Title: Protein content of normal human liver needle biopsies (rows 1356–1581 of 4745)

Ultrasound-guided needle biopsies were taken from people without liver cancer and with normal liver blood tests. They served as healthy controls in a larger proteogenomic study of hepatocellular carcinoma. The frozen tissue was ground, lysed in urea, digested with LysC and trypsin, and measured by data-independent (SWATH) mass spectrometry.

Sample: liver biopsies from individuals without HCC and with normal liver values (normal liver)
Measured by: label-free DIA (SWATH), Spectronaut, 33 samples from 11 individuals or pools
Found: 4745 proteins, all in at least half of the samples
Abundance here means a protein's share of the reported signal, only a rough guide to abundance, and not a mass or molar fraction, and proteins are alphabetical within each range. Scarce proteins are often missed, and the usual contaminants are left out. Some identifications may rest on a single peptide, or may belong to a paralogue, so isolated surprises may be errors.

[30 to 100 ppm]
ABCB11, Bile salt export pump
ACACB, Acetyl-CoA carboxylase 2
ADHFE1, Hydroxyacid-oxoacid transhydrogenase, mitochondrial
ADSS1, Adenylosuccinate synthetase isozyme 1
AFMID, Kynurenine formamidase
AKAP17A, A-kinase anchor protein 17A
AKR1B1, Aldo-keto reductase family 1 member B1
ALG12, Dol-P-Man:Man(7)GlcNAc(2)-PP-Dol alpha-1,6-mannosyltransferase
ANXA11, Annexin A11
AP1B1, AP-1 complex subunit beta-1
APCS, Serum amyloid P-component
APOA4, Apolipoprotein A-IV
ARL3, ADP-ribosylation factor-like protein 3
ARL6IP5, PRA1 family protein 3
ASMTL, Probable bifunctional dTTP/UTP pyrophosphatase/methyltransferase protein
ATP5IF1, ATPase inhibitor, mitochondrial
ATP6V1B2, V-type proton ATPase subunit B, brain isoform
AZI2, 5-azacytidine-induced protein 2
BCKDK, Branched-chain alpha-ketoacid dehydrogenase kinase
BCLAF1, Bcl-2-associated transcription factor 1
BCO2, Carotenoid-cleaving dioxygenase, mitochondrial
BZW1, eIF5-mimic protein 2
C1S, Complement C1s subcomponent
C2orf72, Uncharacterized protein C2orf72
C4BPA, C4b-binding protein alpha chain
CAPZB, F-actin-capping protein subunit beta
CASP8, Caspase-8
CD47, Leukocyte surface antigen CD47
CDC5L, Cell division cycle 5-like protein
CEMIP2, Cell surface hyaluronidase CEMIP2
CISD1, CDGSH iron-sulfur domain-containing protein 1
CLGN, Calmegin
CLPP, ATP-dependent Clp protease proteolytic subunit, mitochondrial
COASY, Bifunctional coenzyme A synthase
COL4A2, Collagen alpha-2(IV) chain
COL6A1, Collagen alpha-1(VI) chain
COPZ1, Coatomer subunit zeta-1
CORO1C, Coronin-1C
CPOX, Oxygen-dependent coproporphyrinogen-III oxidase, mitochondrial
CRYM, Ketimine reductase mu-crystallin
DAZAP1, DAZ-associated protein 1
DDB1, DNA damage-binding protein 1
DDI2, Protein DDI1 homolog 2
DDX1, ATP-dependent RNA helicase DDX1
DDX17, Probable ATP-dependent RNA helicase DDX17
DDX39B, Spliceosome RNA helicase DDX39B
DDX5, Probable ATP-dependent RNA helicase DDX5
DENND2B, DENN domain-containing protein 2B
DENND6A, Protein DENND6A
DERL1, Derlin-1
DHRS4L1, Putative dehydrogenase/reductase SDR family member 4-like 1
DPM1, Dolichol-phosphate mannosyltransferase subunit 1
DSTN, Destrin
DYNC1I2, Cytoplasmic dynein 1 intermediate chain 2
DYNLL1, Dynein light chain 1, cytoplasmic
DYNLL2, Dynein light chain 2, cytoplasmic
ECHDC1, Ethylmalonyl-CoA decarboxylase
EFHD2, EF-hand domain-containing protein D2
EIF1AX, Eukaryotic translation initiation factor 1A, X-chromosomal
EIF3F, Eukaryotic translation initiation factor 3 subunit F
EIF3J, Eukaryotic translation initiation factor 3 subunit J
EIF4G1, Eukaryotic translation initiation factor 4 gamma 1
EIF4H, Eukaryotic translation initiation factor 4H
ELOB, Elongin-B
EPS8L2, Epidermal growth factor receptor kinase substrate 8-like protein 2
EVA1A, Protein eva-1 homolog A
EZH2, Histone-lysine N-methyltransferase EZH2
FGGY, FGGY carbohydrate kinase domain-containing protein
FKBP3, Peptidyl-prolyl cis-trans isomerase FKBP3
FKBP5, Peptidyl-prolyl cis-trans isomerase FKBP5
FN3K, Fructosamine-3-kinase
FUNDC2, FUN14 domain-containing protein 2
FUOM, Fucose mutarotase
GARS1, Glycine--tRNA ligase
GK, Glycerol kinase
GLRX5, Glutaredoxin-related protein 5, mitochondrial
GLS2, Glutaminase liver isoform, mitochondrial
GLYATL1, Glycine N-acyltransferase-like protein 1
GMPR2, GMP reductase 2
GNAI3, Guanine nucleotide-binding protein G(i) subunit alpha-3
GRN, Progranulin
GSDMD, Gasdermin-D
GYG2, Glycogenin-2
HACD3, Very-long-chain (3R)-3-hydroxyacyl-CoA dehydratase 3
HAO2, 2-Hydroxyacid oxidase 2
HDAC6, Protein deacetylase HDAC6
HDHD5, Haloacid dehalogenase-like hydrolase domain-containing 5
HEXB, Beta-hexosaminidase subunit beta
HLA-B, HLA class I histocompatibility antigen, B alpha chain
HMGA1, High mobility group protein HMG-I/HMG-Y
HNRNPDL, Heterogeneous nuclear ribonucleoprotein D-like
HPGD, 15-hydroxyprostaglandin dehydrogenase [NAD(+)]
HPRT1, Hypoxanthine-guanine phosphoribosyltransferase
HSP90AA4P, Putative heat shock protein HSP 90-alpha A4
HSPA4, Heat shock 70 kDa protein 4
IGHV3-30/IGHV3-30-5, Immunoglobulin heavy variable 3-30
IGHV4-34, Immunoglobulin heavy variable 4-34
IGKV2-28/IGKV2D-28, Immunoglobulin kappa variable 2-28
ILF3, Interleukin enhancer-binding factor 3
ITGA1, Integrin alpha-1
ITGB4, Integrin beta-4
ITGB6, Integrin beta-6
ITIH4, Inter-alpha-trypsin inhibitor heavy chain H4
JPT2, Jupiter microtubule associated homolog 2
KIF23, Kinesin-like protein KIF23
KLHL22, Kelch-like protein 22
KPNB1, Importin subunit beta-1
L2HGDH, L-2-hydroxyglutarate dehydrogenase, mitochondrial
LAMB1, Laminin subunit beta-1
LANCL1, Glutathione S-transferase LANCL1
LGALS3BP, Galectin-3-binding protein
LPP, Lipoma-preferred partner
LRPAP1, Alpha-2-macroglobulin receptor-associated protein
LSM3, U6 snRNA-associated Sm-like protein LSm3
LSM4, U6 snRNA-associated Sm-like protein LSm4
LSM7, U6 snRNA-associated Sm-like protein LSm7
LTF, Lactotransferrin
MACROD1, ADP-ribose glycohydrolase MACROD1
MAP1B, Microtubule-associated protein 1B
MAP4, Microtubule-associated protein 4
MAP4K4, Mitogen-activated protein kinase kinase kinase kinase 4
MARCKS, Myristoylated alanine-rich C-kinase substrate
MGLL, Monoglyceride lipase
MIX23, Protein MIX23
MLEC, Malectin
MMAB, Corrinoid adenosyltransferase MMAB
MMACHC, Cyanocobalamin reductase / alkylcobalamin dealkylase
MOGS, Mannosyl-oligosaccharide glucosidase
MPC1, Mitochondrial pyruvate carrier 1
MT1G, Metallothionein-1G
MVK, Mevalonate kinase
MYO1B, Unconventional myosin-Ib
MYO5B, Unconventional myosin-Vb
NAT8, N-acetyltransferase 8
NBEAL1, Neurobeachin-like protein 1
NCAPG, Condensin complex subunit 3
NDUFA13, NADH dehydrogenase [ubiquinone] 1 alpha subcomplex subunit 13
NDUFA6, NADH dehydrogenase [ubiquinone] 1 alpha subcomplex subunit 6
NDUFS2, NADH dehydrogenase [ubiquinone] iron-sulfur protein 2, mitochondrial
NDUFS4, NADH dehydrogenase [ubiquinone] iron-sulfur protein 4, mitochondrial
NDUFS6, NADH dehydrogenase [ubiquinone] iron-sulfur protein 6, mitochondrial
NDUFV1, NADH dehydrogenase [ubiquinone] flavoprotein 1, mitochondrial
NEDD4L, E3 ubiquitin-protein ligase NEDD4-like
NELFCD, Negative elongation factor C/D
NUCB1, Nucleobindin-1
OLA1, Obg-like ATPase 1
OSBP, Oxysterol-binding protein 1
OXSR1, Serine/threonine-protein kinase OSR1
PACSIN3, Protein kinase C and casein kinase substrate in neurons protein 3
PAPSS2, Bifunctional 3'-phosphoadenosine 5'-phosphosulfate synthase 2
PARP1, Poly [ADP-ribose] polymerase 1
PDGFA, Platelet-derived growth factor subunit A
PDXK, Pyridoxal kinase
PDXP, Chronophin
PGAM5, Serine/threonine-protein phosphatase PGAM5, mitochondrial
PGM2, Phosphopentomutase
PGM5, Phosphoglucomutase-like protein 5
PHPT1, 14 kDa phosphohistidine phosphatase
PIN4, Peptidyl-prolyl cis-trans isomerase NIMA-interacting 4
PLCG2, 1-phosphatidylinositol 4,5-bisphosphate phosphodiesterase gamma-2
PLD3, 5'-3' exonuclease PLD3
PLG, Plasminogen
PON2, Serum paraoxonase/arylesterase 2
PRELP, Prolargin
PRKAG1, 5'-AMP-activated protein kinase subunit gamma-1
PRKDC, DNA-dependent protein kinase catalytic subunit
PRODH2, Hydroxyproline dehydrogenase
PRPF19, Pre-mRNA-processing factor 19
PRPS2, Ribose-phosphate pyrophosphokinase 2
PSMB9, Proteasome subunit beta type-9
PSMC4, 26S proteasome regulatory subunit 6B
PSMD12, 26S proteasome non-ATPase regulatory subunit 12
PSMD5, 26S proteasome non-ATPase regulatory subunit 5
PYGB, Glycogen phosphorylase, brain form
PYM1, Partner of Y14 and mago
Q9Y4X1
RAB5A, Ras-related protein Rab-5A
RAB5B, Ras-related protein Rab-5B
RAB8A, Ras-related protein Rab-8A
RAC2, Ras-related C3 botulinum toxin substrate 2
RAI14, Ankycorbin
RALY, RNA-binding protein Raly
RARS1, Arginine--tRNA ligase, cytoplasmic
RPS15, Small ribosomal subunit protein uS19
RSU1, Ras suppressor protein 1
SCARB2, Lysosome membrane protein 2
SCLY, Selenocysteine lyase
SDF2L1, Stromal cell-derived factor 2-like protein 1
SEC11A, Signal peptidase complex catalytic subunit SEC11A
SEC13, Protein SEC13 homolog
SEC16B, Protein transport protein Sec16B
SERPINB6, Serpin B6
SH3BGRL, Adapter SH3BGRL
SIPA1, Signal-induced proliferation-associated protein 1
SLC39A14, Metal cation symporter ZIP14
SLC43A3, Equilibrative nucleobase transporter 1
SLC4A1, Band 3 anion transport protein
SLCO2B1, Solute carrier organic anion transporter family member 2B1
SLIRP, SRA stem-loop-interacting RNA-binding protein, mitochondrial
SNRPB/SNRPN, Small nuclear ribonucleoprotein-associated proteins B and B'
SORBS1, Sorbin and SH3 domain-containing protein 1
SRPRB, Signal recognition particle receptor subunit beta
SRSF7, Serine/arginine-rich splicing factor 7
SSR3, Translocon-associated protein subunit gamma
STAT3, Signal transducer and activator of transcription 3
SUFU, Suppressor of fused homolog
TARDBP, TAR DNA-binding protein 43
TBCA, Tubulin-specific chaperone A
THEM6, Protein THEM6
THNSL1, Threonine synthase-like 1
TIMM10, Mitochondrial import inner membrane translocase subunit Tim10
TMEM126A, Transmembrane protein 126A
TOMM70, Mitochondrial import receptor subunit TOM70
TPD52, Tumor protein D52
TRIM25, E3 ubiquitin/ISG15 ligase TRIM25
TRIR, Telomerase RNA component interacting RNase
TSPYL5, Testis-specific Y-encoded-like protein 5
TUBB8, Tubulin beta-8 chain
UBE2K, Ubiquitin-conjugating enzyme E2 K
UBE2L3, Ubiquitin-conjugating enzyme E2 L3
USP5, Ubiquitin carboxyl-terminal hydrolase 5
VPS4B, Vacuolar protein sorting-associated protein 4B
WARS1, Tryptophan--tRNA ligase, cytoplasmic
XRCC1, DNA repair protein XRCC1
YARS1, Tyrosine--tRNA ligase, cytoplasmic
ZER1, Protein zer-1 homolog